## Dmel\CG7054 (GH14779p), Drosophila melanogaster

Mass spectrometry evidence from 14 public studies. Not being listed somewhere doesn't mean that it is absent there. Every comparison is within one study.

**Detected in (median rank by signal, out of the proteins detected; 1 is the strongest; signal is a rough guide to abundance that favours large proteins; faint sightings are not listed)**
* S2R+ cells — rank 360 of 4200 (1 study)
* midgut — rank 360 of 1900 (2 studies, 260 to 470)
* embryo — rank 550 of 1600 (1 study)
* larva — rank 1200 of 5100 (2 studies, 1100 to 1400)
* S2 cells (Drosophila melanogaster with Cricket paralysis virus) — rank 650 of 1400 (1 study)
* S2 cells — rank 670 of 1400 (1 study)
* testis — rank 1500 of 5700 (1 study)
* head — rank 1800 of 5300 (3 studies, 1200 to 3000)
* prepupa — rank 2700 of 6900 (1 study)

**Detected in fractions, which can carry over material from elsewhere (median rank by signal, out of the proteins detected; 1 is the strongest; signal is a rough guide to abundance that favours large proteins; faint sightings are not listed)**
* L2-4 cells, cytoplasm — rank 510 of 3300 (1 study)
* L2-4 cells, membranes — rank 850 of 3900 (1 study)

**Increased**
* POLγ exonuclease-deficient mtDNA mutator vs tamas wild-type control [fat body of third instar Drosophila melanogaster larvae]: 3.9x (n=4)
* POLγ exonuclease-deficient mtDNA mutator vs tamas wild-type control [whole third instar Drosophila melanogaster larvae]: 2x (n=4)
* RpS3 heterozygous mutant vs wild type [wing imaginal discs of third-instar larvae of Drosophila melanogaster]: 1.5x (n=3)

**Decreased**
* P. entomophila infection (6 h) vs uninfected [dissected guts of adult male Drosophila melanogaster]: 1.7x (n=5)
* P. entomophila infection (16 h) vs uninfected [dissected guts of adult female Drosophila melanogaster]: 2.4x (n=5)